Siae (Sialate O-acetylesterase) in Rattus norvegicus

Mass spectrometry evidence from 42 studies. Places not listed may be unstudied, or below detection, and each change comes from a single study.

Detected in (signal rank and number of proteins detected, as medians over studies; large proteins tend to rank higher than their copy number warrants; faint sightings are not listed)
- intestinal fluid [no. 250 of 480 (1 study)]
- thymus [no. 1100 of 3800 (1 study)]
- PC12 cells [no. 1400 of 3900 (1 study)]
- kidney tubules [no. 1900 of 5900 (1 study)]
- kidney [no. 1800 of 5100 (5 studies, 1300 to 2400)]
- colon [no. 1100 of 1800 (1 study)]
- spermatocytes [no. 1700 of 4300 (1 study)]
- liver [no. 1600 of 3500 (10 studies, middle half 1300 to 2000)]
- NR8383 cells [no. 2200 of 6000 (1 study)]
- Sertoli cells [no. 1900 of 4400 (1 study)]
- testis [no. 1500 of 2900 (3 studies, 1200 to 2200)]
- cultured neuronal cells [no. 2300 of 6300 (1 study)]
- R28 cells [no. 2000 of 4200 (1 study)]
- glomerulus [no. 2500 of 6200 (1 study)]
- ovary [no. 1600 of 2400 (1 study)]
- submandibular gland [no. 2200 of 4700 (1 study)]
- spermatids [no. 2100 of 4200 (1 study)]
- lung [no. 2500 of 5100 (3 studies, 1700 to 4000)]
- spinal cord [no. 2800 of 5500 (2 studies, 2400 to 3100)]
- skeletal muscle [no. 2200 of 3400 (1 study)]
- INS-1 832/13 cells [no. 2200 of 3200 (1 study)]
- neurointermediate lobe of pituitary [no. 3300 of 7400 (2 studies, 2900 to 3700)]
- trigeminal ganglion [no. 2700 of 4800 (1 study)]
- INS-1 cells [no. 2900 of 5000 (1 study)]
- frontal cortex [no. 3400 of 5800 (2 studies, 3000 to 3700)]
- hippocampus [no. 4300 of 8900 (2 studies, 1900 to 6700)]
- INS-1E cells [no. 5200 of 10000 (1 study)]

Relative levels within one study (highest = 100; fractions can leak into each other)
- microvascular fragment spheroids 100, angiotumoroids 38
- fractions of INS-1E cells: membranes 100, whole 37, nucleus 8, cytoplasm 6

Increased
- angiotumoroid (tumor cells plus microvascular fragments) vs tumor cell spheroid [angiotumoroids of primary rat breast tumor cells co-cultured with adipose-derived microvascular fragments in low-attachment culture vs spheroids of primary rat breast tumor cells grown in low-attachment culture]: quantified only in Angiotumoroid (n=4)
- 3 days of differentiation vs undifferentiated myoblasts [membrane-enriched fraction of rat L6 myoblast cell line differentiated into myotubes]: 1.7-fold (n=3)
- 7-day myotubes vs undifferentiated myoblasts [membrane-enriched fraction of rat L6 myoblast cell line differentiated into myotubes]: 1.8-fold (n=3)

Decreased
- angiotumoroid (tumor cells plus microvascular fragments) vs microvascular fragment spheroid [angiotumoroids of primary rat breast tumor cells co-cultured with adipose-derived microvascular fragments in low-attachment culture vs spheroids of rat adipose-derived microvascular fragments grown in low-attachment culture]: 2.6-fold (n=4)
- bile acid diet (1% w/w, 10 days) vs control diet [colonic epithelial cells isolated from male Wistar Munich rats]: 1.8-fold (n=5)
- ZSF1 obese HFpEF vs WKY control [liver of rats]: 1.7-fold (n=5)

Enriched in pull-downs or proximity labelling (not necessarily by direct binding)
- UV crosslinking vs no UV, after pacSph labelling [streptavidin pull-downs of pacSph-labelled sphingolipid-protein complexes from Sgpl1-knockout rat Ins1E cells]: 6.9-fold (n=4, technical repeats)

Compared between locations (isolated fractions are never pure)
- defect callus with scaffold vs contralateral bone, non-diabetic rats, 21 days [femoral bone tissue of rats]: 2.6-fold lower (n=4)
- cytoplasm vs total lysate [Rattus norvegicus INS-1E cells]: 7.6-fold lower (n=3)
- membrane fraction vs total lysate [Rattus norvegicus INS-1E cells]: 2.1-fold higher (n=3)
- nucleus vs total lysate [Rattus norvegicus INS-1E cells]: 4.8-fold lower (n=3)
- kidney vs lung [Rattus norvegicus]: 2.2-fold higher (n=8, technical repeats)
- liver vs brain [Rattus norvegicus]: 5.6-fold higher (n=8, technical repeats)
- lung vs kidney [Rattus norvegicus]: 2-fold lower (n=4)